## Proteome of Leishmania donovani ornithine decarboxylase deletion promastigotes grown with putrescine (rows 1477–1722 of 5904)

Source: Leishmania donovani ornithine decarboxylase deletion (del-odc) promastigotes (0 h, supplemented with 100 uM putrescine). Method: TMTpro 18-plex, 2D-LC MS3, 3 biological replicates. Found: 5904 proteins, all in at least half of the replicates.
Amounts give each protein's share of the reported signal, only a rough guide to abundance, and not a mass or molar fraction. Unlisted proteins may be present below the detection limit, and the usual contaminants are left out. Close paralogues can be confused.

| rank | gene name | protein name | share (%) |
| --- | --- | --- | --- |
| 1477 | LDBPK_141410 | J domain-containing protein | 0.011 |
| 1478 | LDBPK_080450 | Uncharacterized protein | 0.011 |
| 1479 | LDBPK_366810 | ESF1 RRM domain-containing protein | 0.011 |
| 1480 | LDBPK_332270 | Guanine nucleotide-binding protein subunit beta-like protein | 0.011 |
| 1481 | LDBPK_190660 | Plastid-encoded RNA polymerase subunit alpha | 0.011 |
| 1482 | LDBPK_351600 | Nuclear pore complex protein Nup85 | 0.011 |
| 1483 | LDBPK_030950 | MORN repeat, putative | 0.011 |
| 1484 | LDBPK_181050 | 5-oxoprolinase, putative | 0.011 |
| 1485 | LDBPK_040480 | Uncharacterized protein | 0.011 |
| 1486 | LDBPK_301820 | Splicing factor 3a, putative | 0.011 |
| 1487 | LDBPK_300640 | Ribosome biogenesis regulatory protein | 0.011 |
| 1488 | LDBPK_251700 | Uncharacterized protein | 0.011 |
| 1489 | LDBPK_351720 | Casein kinase II, putative | 0.011 |
| 1490 | LDBPK_302870 | Uncharacterized protein | 0.011 |
| 1491 | LDBPK_251300 | Uncharacterized protein | 0.011 |
| 1492 | LDBPK_353410 | DUF2428 domain-containing protein | 0.011 |
| 1493 | LDBPK_300490 | Bystin, putative | 0.011 |
| 1494 | LDBPK_320760 | Pan3_PK domain-containing protein | 0.011 |
| 1495 | LDBPK_120400 | UTP23 sensor motif region domain-containing protein | 0.011 |
| 1496 | LDBPK_252260 | Ubiquitin-like domain-containing protein | 0.011 |
| 1497 | LDBPK_220100 | Amino acid permease, putative | 0.011 |
| 1498 | LDBPK_150560 | Uncharacterized protein | 0.011 |
| 1499 | LDBPK_180590 | RNA binding protein, putative | 0.011 |
| 1500 | LDBPK_272120 | Thioredoxin domain-containing protein | 0.011 |
| 1501 | LDBPK_240540 | Uncharacterized protein | 0.011 |
| 1502 | LDBPK_262030 | Uncharacterized protein | 0.011 |
| 1503 | LDBPK_300210 | rRNA adenine N(6)-methyltransferase | 0.011 |
| 1504 | LDBPK_364740 | Uncharacterized protein | 0.011 |
| 1505 | LDBPK_050890 | MMS1_N domain-containing protein | 0.011 |
| 1506 | LDBPK_351730 | Ubiquitinyl hydrolase 1 | 0.011 |
| 1507 | LDBPK_366660 | Rib72 protein-like protein | 0.011 |
| 1508 | LDBPK_180330 | J domain-containing protein | 0.011 |
| 1509 | LDBPK_364860 | Inosine triphosphate pyrophosphatase | 0.011 |
| 1510 | LDBPK_341880 | Ubiquitin-like protein | 0.011 |
| 1511 | LDBPK_220260 | Nucleoporin | 0.011 |
| 1512 | LDBPK_200300 | Enkurin domain-containing protein | 0.011 |
| 1513 | LDBPK_131240 | Uncharacterized protein | 0.011 |
| 1514 | LDBPK_260460 | Importin N-terminal domain-containing protein | 0.011 |
| 1515 | LDBPK_331150 | Guanylate kinase | 0.011 |
| 1516 | LDBPK_340160 | Malate dehydrogenase | 0.011 |
| 1517 | LDBPK_362930 | Flagellar Member 1 | 0.011 |
| 1518 | LDBPK_130830 | N(2), N(2)-dimethylguanosine tRNA methyltransferase, putative | 0.011 |
| 1519 | LDBPK_324140 | GIPL galf transferase, putative | 0.011 |
| 1520 | LDBPK_051050 | Uncharacterized protein | 0.011 |
| 1521 | LDBPK_311640 | Diphthine methyl ester synthase | 0.011 |
| 1522 | LDBPK_161630 | Endoplasmic reticulum oxidoreductin, putative | 0.011 |
| 1523 | LDBPK_251110 | Uncharacterized protein | 0.011 |
| 1524 | LDBPK_331080 | Geranylgeranyl transferase type-2 subunit alpha | 0.011 |
| 1525 | LDBPK_210240 | CHAT domain-containing protein | 0.011 |
| 1526 | LDBPK_322180 | Uncharacterized protein | 0.011 |
| 1527 | LDBPK_340710 | Flagellar attachment zone protein 1 conserved domain-containing protein | 0.011 |
| 1528 | LDBPK_290630 | C2H2-type domain-containing protein | 0.011 |
| 1529 | LDBPK_231980 | Nucleoside_2-deoxyribosyltransferase_putative/Pfa m:PF05014 | 0.011 |
| 1530 | LDBPK_252160 | Elongation factor 2-like protein | 0.011 |
| 1531 | LDBPK_252170 | Uncharacterized protein | 0.011 |
| 1532 | LDBPK_050880 | Uncharacterized protein | 0.011 |
| 1533 | LDBPK_140150 | 60S ribosomal protein, putative | 0.011 |
| 1534 | LDBPK_331350 | Thioredoxin domain-containing protein | 0.011 |
| 1535 | LDBPK_130350 | C2 domain-containing protein | 0.011 |
| 1536 | LDBPK_320380 | Protein SEY1 homolog | 0.011 |
| 1537 | LDBPK_365340 | Uncharacterized protein | 0.011 |
| 1538 | LDBPK_330140 | Trans-splicing factor, putative | 0.011 |
| 1539 | LDBPK_351210 | RNA helicase | 0.011 |
| 1540 | LDBPK_030420 | 60S acidic ribosomal protein P2, putative | 0.011 |
| 1541 | LDBPK_364780 | Myosin heavy chain kinase a-like protein | 0.011 |
| 1542 | LDBPK_160780 | Chorein N-terminal domain-containing protein | 0.011 |
| 1543 | LDBPK_150310 | Replication Factor A 28 kDa subunit, putative | 0.011 |
| 1544 | LDBPK_231600 | Uncharacterized protein | 0.011 |
| 1545 | LDBPK_363180 | Clathrin coat assembly protein-like protein | 0.011 |
| 1546 | LDBPK_100070 | Dehydrogenase-like protein | 0.011 |
| 1547 | LDBPK_150600 | Uncharacterized protein | 0.011 |
| 1548 | LDBPK_322100 | Uncharacterized protein | 0.011 |
| 1549 | LDBPK_261400 | FYVE-type domain-containing protein | 0.011 |
| 1550 | LDBPK_351250 | Uncharacterized protein | 0.011 |
| 1551 | LDBPK_250730 | Uncharacterized protein | 0.011 |
| 1552 | LDBPK_302250 | Mitochondrial carrier protein | 0.011 |
| 1553 | LDBPK_330010 | LysM domain containing protein, putative | 0.011 |
| 1554 | LDBPK_283020 | Beta-lactamase domain-containing protein | 0.011 |
| 1555 | LDBPK_364420 | Guanine nucleotide-binding protein subunit beta-like protein | 0.011 |
| 1556 | LDBPK_355250 | Uncharacterized protein | 0.011 |
| 1557 | LDBPK_303050 | KRR1 small subunit processome component | 0.011 |
| 1558 | LDBPK_350580 | SNF-7-like protein, conserved | 0.011 |
| 1559 | LDBPK_341840 | Protein kinase, putative | 0.011 |
| 1560 | LDBPK_300770 | Co-chaperone, GrpE, putative | 0.011 |
| 1561 | LDBPK_322070 | 1-acyl-sn-glycerol-3-phosphateacyltransferase-l ik eprotein, putative | 0.011 |
| 1562 | LDBPK_360650 | Uncharacterized protein | 0.011 |
| 1563 | LDBPK_251660 | Cilia- and flagella-associated protein 251 | 0.011 |
| 1564 | LDBPK_270920 | Vesicular transport protein (CDC48 homologue), putative | 0.01 |
| 1565 | LDBPK_100080 | SRP40_C domain-containing protein | 0.01 |
| 1566 | LDBPK_091640 | Uncharacterized protein | 0.01 |
| 1567 | LDBPK_050360 | ATP-dependent RNA helicase eIF4A | 0.01 |
| 1568 | LDBPK_181010 | Dynein light chain roadblock | 0.01 |
| 1569 | LDBPK_354450 | LisH domain-containing protein | 0.01 |
| 1570 | LDBPK_150850 | Peroxisomal membrane protein PEX16 | 0.01 |
| 1571 | LDBPK_343250 | Uncharacterized protein | 0.01 |
| 1572 | LDBPK_354880 | Uncharacterized protein | 0.01 |
| 1573 | LDBPK_191030 | Uncharacterized protein | 0.01 |
| 1574 | LDBPK_350110 | Coatomer subunit zeta | 0.01 |
| 1575 | LDBPK_342970 | Epimerase domain-containing protein | 0.01 |
| 1576 | LDBPK_201150 | DNAj-like protein | 0.01 |
| 1577 | LDBPK_181340 | Uncharacterized protein | 0.01 |
| 1578 | LDBPK_365320 | Casein kinase II subunit beta | 0.01 |
| 1579 | LDBPK_353490 | Uncharacterized protein | 0.01 |
| 1580 | LDBPK_050640 | Ankyrin repeats (3 copies) family protein | 0.01 |
| 1581 | LDBPK_272310 | Uncharacterized protein | 0.01 |
| 1582 | LDBPK_364140 | Uncharacterized protein | 0.01 |
| 1583 | LDBPK_090090 | RNA helicase, putative | 0.01 |
| 1584 | LDBPK_070440 | Ubiquitin-protein ligase-like, putative | 0.01 |
| 1585 | LDBPK_360880 | ADP-ribosylation factor-like protein | 0.01 |
| 1586 | LDBPK_364880 | Ribosome assembly factor mrt4 | 0.01 |
| 1587 | LDBPK_313250 | Phosphatidylethanolaminen-methyltransferase-lik e protein | 0.01 |
| 1588 | LDBPK_343940 | Uncharacterized protein | 0.01 |
| 1589 | LDBPK_141320 | Uncharacterized protein | 0.01 |
| 1590 | LDBPK_041050 | Acyltransferase-like protein, copy 2 | 0.01 |
| 1591 | LDBPK_061060 | G-patch domain-containing protein | 0.01 |
| 1592 | LDBPK_051140 | V-type proton ATPase subunit | 0.01 |
| 1593 | LDBPK_080180 | Leucine-rich repeat protein (LRRP) | 0.01 |
| 1594 | LDBPK_111270 | TatD related deoxyribonuclease, putative | 0.01 |
| 1595 | LDBPK_352760 | QA-SNARE protein putative | 0.01 |
| 1596 | LDBPK_050390 | Protein kinase, putative | 0.01 |
| 1597 | LDBPK_080290 | Ribosomal protein L2, putative | 0.01 |
| 1598 | LDBPK_280760 | EF-hand domain-containing protein | 0.01 |
| 1599 | LDBPK_303410 | Calmodulin-related protein, putative | 0.01 |
| 1600 | LDBPK_250220 | Uncharacterized protein | 0.01 |
| 1601 | LDBPK_353020 | Uncharacterized protein | 0.01 |
| 1602 | LDBPK_290140 | Plastid-encoded RNA polymerase subunit alpha | 0.01 |
| 1603 | LDBPK_303190 | Uncharacterized protein | 0.01 |
| 1604 | LDBPK_181110 | Uncharacterized protein | 0.01 |
| 1605 | LDBPK_270690 | WD domain, G-beta repeat family protein | 0.01 |
| 1606 | LDBPK_301710 | Small GTP-binding protein Rab28, putative | 0.01 |
| 1607 | LDBPK_366150 | Uncharacterized protein | 0.01 |
| 1608 | LDBPK_353360 | LRRcap domain-containing protein | 0.01 |
| 1609 | LDBPK_340070 | Ascorbate-dependent peroxidase, putative | 0.01 |
| 1610 | LDBPK_331910 | Uncharacterized protein | 0.01 |
| 1611 | LDBPK_351800 | Trypanin-like protein | 0.0099 |
| 1612 | LDBPK_262550 | J domain-containing protein | 0.0099 |
| 1613 | LDBPK_091530 | Rhodanese domain-containing protein | 0.0099 |
| 1614 | LDBPK_342360 | Flagellar attachment zone protein 1 conserved domain-containing protein | 0.0099 |
| 1615 | LDBPK_303350 | UV excision repair protein RAD23 | 0.0099 |
| 1616 | LDBPK_241250 | RRM domain-containing protein | 0.0099 |
| 1617 | LDBPK_240240 | ATP-dependent RNA helicase, putative | 0.0099 |
| 1618 | LDBPK_280960 | Uncharacterized protein | 0.0099 |
| 1619 | LDBPK_190940 | 4-coumarate:coa ligase-like protein | 0.0099 |
| 1620 | LDBPK_321040 | SB domain-containing protein | 0.0099 |
| 1621 | LDBPK_300880 | Uncharacterized protein | 0.0099 |
| 1622 | LDBPK_323390 | Conserved oligomeric Golgi complex subunit 5 | 0.0098 |
| 1623 | LDBPK_051100 | Methyltranfer_dom domain-containing protein | 0.0098 |
| 1624 | LDBPK_310730 | ATP-dependent zinc metallopeptidase, putative | 0.0098 |
| 1625 | LDBPK_070060 | AP-2 complex subunit alpha | 0.0098 |
| 1626 | LDBPK_051020 | Uncharacterized protein | 0.0098 |
| 1627 | LDBPK_342340 | SEC7 domain-containing protein | 0.0098 |
| 1628 | LDBPK_332740 | Enoyl-CoA hydratase/Enoyl-CoA isomerase/3-hydroxyacyl-CoA dehydrogenase, putative | 0.0098 |
| 1629 | LDBPK_030300 | Flagellar associated protein | 0.0098 |
| 1630 | LDBPK_030910 | Amidohydro_3 domain-containing protein | 0.0098 |
| 1631 | LDBPK_190980 | Guanine nucleotide-binding protein subunit beta-like protein | 0.0098 |
| 1632 | LDBPK_366070 | Mkiaa0324 protein-like protein | 0.0098 |
| 1633 | LDBPK_332770 | Dynein intermediate chain, putative | 0.0098 |
| 1634 | LDBPK_261910 | Uncharacterized protein | 0.0098 |
| 1635 | LDBPK_260810 | Uncharacterized protein | 0.0098 |
| 1636 | LDBPK_160070 | Peroxisome assembly protein, putative | 0.0097 |
| 1637 | LDBPK_310950 | Sodium stibogluconate resistance protein, putative | 0.0097 |
| 1638 | LDBPK_010050 | Propionyl-CoA carboxylase | 0.0097 |
| 1639 | LDBPK_151200 | 60S acidic ribosomal protein P2 | 0.0097 |
| 1640 | LDBPK_100430 | Dihydroxyacetone kinase 1-like protein | 0.0097 |
| 1641 | LDBPK_242110 | 3-oxoacyl-(Acyl-carrier protein) reductase, putative | 0.0097 |
| 1642 | LDBPK_351430 | Peroxisome targeting signal 1 receptor, putative | 0.0097 |
| 1643 | LDBPK_161450 | ADP-ribosylation factor-like protein 6 | 0.0097 |
| 1644 | LDBPK_271350 | Uncharacterized protein | 0.0097 |
| 1645 | LDBPK_351120 | Rdx family protein | 0.0097 |
| 1646 | LDBPK_292140 | Serine/threonine protein kinase, putative | 0.0097 |
| 1647 | LDBPK_200580 | Uncharacterized protein | 0.0097 |
| 1648 | LDBPK_281200 | Ubiquitin-like domain-containing protein | 0.0096 |
| 1649 | LDBPK_343300 | Peroxin-1 | 0.0096 |
| 1650 | LDBPK_160690 | eIF2A domain-containing protein | 0.0096 |
| 1651 | LDBPK_361650 | SCD domain-containing protein | 0.0096 |
| 1652 | LDBPK_241010 | Replication factor C, subunit 1, putative | 0.0096 |
| 1653 | LDBPK_303470 | Uncharacterized protein | 0.0096 |
| 1654 | LDBPK_366350 | Protein kinase domain-containing protein | 0.0096 |
| 1655 | LDBPK_311580 | L51_S25_CI-B8 domain-containing protein | 0.0096 |
| 1656 | LDBPK_351010 | Uncharacterized protein | 0.0096 |
| 1657 | LDBPK_110990 | Adaptin-related protein-like protein | 0.0096 |
| 1658 | LDBPK_140220 | PX domain-containing protein | 0.0096 |
| 1659 | LDBPK_350330 | Short chain dehydrogenase, putative | 0.0095 |
| 1660 | LDBPK_362980 | Phytochelatin synthase, putative | 0.0095 |
| 1661 | LDBPK_363490 | EFHB C-terminal EF-hand domain-containing protein | 0.0095 |
| 1662 | LDBPK_290290 | D-lactate dehydrogenase-like protein | 0.0095 |
| 1663 | LDBPK_071180 | Peptidyl-prolyl cis-trans isomerase | 0.0095 |
| 1664 | LDBPK_340630 | Enoyl-[acyl-carrier-protein] reductase, putative | 0.0095 |
| 1665 | LDBPK_060720 | Uncharacterized protein | 0.0095 |
| 1666 | LDBPK_332030 | Uncharacterized protein | 0.0095 |
| 1667 | LDBPK_282260 | CULLIN_2 domain-containing protein | 0.0095 |
| 1668 | LDBPK_302320 | Uncharacterized protein | 0.0095 |
| 1669 | LDBPK_211060 | DUF4042 domain-containing protein | 0.0095 |
| 1670 | LDBPK_364790 | PSP1 C-terminal domain-containing protein | 0.0095 |
| 1671 | LDBPK_330290 | Mpv17 / PMP22 family protein | 0.0095 |
| 1672 | LDBPK_160020 | Ribosomal_L18e/L15P domain-containing protein | 0.0095 |
| 1673 | LDBPK_332640 | Uncharacterized protein | 0.0095 |
| 1674 | LDBPK_364720 | Uncharacterized protein | 0.0095 |
| 1675 | LDBPK_341120 | SET domain-containing protein | 0.0094 |
| 1676 | LDBPK_270090 | Cytochrome p450-like protein | 0.0094 |
| 1677 | LDBPK_191090 | Mitochondrial carrier protein, putative | 0.0094 |
| 1678 | LDBPK_332760 | Signal recognition particle receptor subunit beta | 0.0094 |
| 1679 | LDBPK_271430 | Uncharacterized protein | 0.0094 |
| 1680 | LDBPK_210990 | Xanthine phosphoribosyltransferase | 0.0094 |
| 1681 | LDBPK_301290 | RING-type E3 ubiquitin transferase | 0.0094 |
| 1682 | LDBPK_323590 | MYND-type domain-containing protein | 0.0094 |
| 1683 | LDBPK_251340 | Uncharacterized protein | 0.0094 |
| 1684 | LDBPK_050850 | C2HC/C3H-type domain-containing protein | 0.0094 |
| 1685 | LDBPK_320150 | Utp14 family protein | 0.0094 |
| 1686 | LDBPK_191240 | Peroxin-12 | 0.0094 |
| 1687 | LDBPK_211550 | RF_PROK_I domain-containing protein | 0.0093 |
| 1688 | LDBPK_110380 | DUF2779 domain-containing protein | 0.0093 |
| 1689 | LDBPK_252000 | TPR_MalT domain-containing protein | 0.0093 |
| 1690 | LDBPK_302400 | Uncharacterized protein | 0.0093 |
| 1691 | LDBPK_210900 | Temperature dependent protein affecting M2 dsRNA replication family protein | 0.0093 |
| 1692 | LDBPK_030750 | Ubiquitin-like domain-containing protein | 0.0093 |
| 1693 | LDBPK_110370 | Transmembrane protein | 0.0093 |
| 1694 | LDBPK_211710 | Uncharacterized protein | 0.0093 |
| 1695 | LDBPK_351380 | Uncharacterized protein | 0.0093 |
| 1696 | LDBPK_290030 | Ribosomal protein L3-like protein | 0.0093 |
| 1697 | LDBPK_312450 | WD domain, G-beta repeat family protein | 0.0093 |
| 1698 | LDBPK_151350 | Actin-like protein, putative | 0.0093 |
| 1699 | LDBPK_272050 | Uncharacterized protein | 0.0093 |
| 1700 | LDBPK_160390 | Tubulin tyrosine ligase, putative | 0.0093 |
| 1701 | LDBPK_320010 | Uncharacterized protein | 0.0093 |
| 1702 | LDBPK_352510 | Ribosomal RNA-processing protein 7 C-terminal domain-containing protein | 0.0093 |
| 1703 | LDBPK_330300 | Cleavage stimulation factor 50 kDa subunit | 0.0093 |
| 1704 | LDBPK_140760 | Elongation of fatty acids protein | 0.0093 |
| 1705 | LDBPK_355280 | GTP-binding protein, putative | 0.0093 |
| 1706 | LDBPK_150130 | ATP-dependent RNA helicase, putative | 0.0092 |
| 1707 | LDBPK_110260 | Uncharacterized protein | 0.0092 |
| 1708 | LDBPK_110080 | RRM domain-containing protein | 0.0092 |
| 1709 | LDBPK_261080 | Uncharacterized protein | 0.0092 |
| 1710 | LDBPK_242100 | Tubulin folding cofactor D, putative | 0.0092 |
| 1711 | LDBPK_340230 | CS domain-containing protein | 0.0092 |
| 1712 | LDBPK_321320 | CRAL-TRIO domain-containing protein | 0.0092 |
| 1713 | LDBPK_292430 | Mitogen activated protein kinase, putative | 0.0092 |
| 1714 | LDBPK_351480 | Choline/ethanolamine kinase, putative | 0.0092 |
| 1715 | LDBPK_140260 | VWFA domain-containing protein | 0.0092 |
| 1716 | LDBPK_270550 | Uncharacterized protein | 0.0092 |
| 1717 | LDBPK_321210 | Uncharacterized protein | 0.0092 |
| 1718 | LDBPK_323340 | Glutamate-5-semialdehyde dehydrogenase | 0.0092 |
| 1719 | LDBPK_332070 | Ribosomal protein L37 | 0.0091 |
| 1720 | LDBPK_332630 | Radial spoke head protein 9 homolog | 0.0091 |
| 1721 | LDBPK_180320 | Uncharacterized protein | 0.0091 |
| 1722 | LDBPK_302080 | NFACT-R_1 domain-containing protein | 0.0091 |